## Glycine max LOC100306661 (Uncharacterized protein)

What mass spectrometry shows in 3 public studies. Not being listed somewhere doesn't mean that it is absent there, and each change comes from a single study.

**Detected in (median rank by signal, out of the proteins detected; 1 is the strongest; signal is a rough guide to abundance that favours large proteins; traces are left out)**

- leaf; #1000 of 1900 (1 study)
- seed; #2200 of 3500 (1 study)
- alternative protein food; #2500 of 4300 (1 study)